**AAPT1, Choline/ethanolaminephosphotransferase 1 in Arabidopsis thaliana [O82567]**

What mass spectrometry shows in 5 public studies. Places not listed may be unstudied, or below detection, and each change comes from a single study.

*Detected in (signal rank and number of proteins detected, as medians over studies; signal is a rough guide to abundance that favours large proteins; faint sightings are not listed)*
• seed  no. 3200 of 7800 (1 study)
• root  no. 3900 of 7100 (2 studies, 3900 to 4000)

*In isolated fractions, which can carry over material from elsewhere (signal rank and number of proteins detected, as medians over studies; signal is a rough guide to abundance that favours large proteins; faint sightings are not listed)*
• seed, monosomes  no. 1500 of 6300 (1 study)

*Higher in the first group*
• Arabidopsis thaliana plants | carbon starvation vs control with carbon, in atg5 knockout | 3.3-fold (n=4)

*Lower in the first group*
• seeds of Arabidopsis thaliana accession Cvi-0 vs seeds of Arabidopsis thaliana accession Col-0 | Cvi-0 vs Col-0, imbibed seeds, polysomal fraction | 3.5-fold (n=3)